## Trypanosoma cruzi ATP-dependent DEAD/H RNA helicase (C4B63_54g24)

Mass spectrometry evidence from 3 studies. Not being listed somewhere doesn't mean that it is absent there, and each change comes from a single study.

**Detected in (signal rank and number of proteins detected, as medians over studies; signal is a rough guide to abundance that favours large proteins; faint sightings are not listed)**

trypomastigotes: no. 190 of 2300 (1 study)

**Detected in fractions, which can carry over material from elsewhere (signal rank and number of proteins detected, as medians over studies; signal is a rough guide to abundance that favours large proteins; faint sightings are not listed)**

cultured cells, soluble fraction: no. 130 of 2000 (1 study)

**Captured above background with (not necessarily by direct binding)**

XRNA-GFP pull-down vs GFP alone, in anti-GFP pull-downs from cytoplasmic lysates of Trypanosoma cruzi Dm28c epimastigotes: 4× (n=3)
XRNA-GFP pull-down vs GFP alone, both in heat-shocked cells, in anti-GFP pull-downs from cytoplasmic lysates of Trypanosoma cruzi Dm28c epimastigotes: 4.7× (n=3)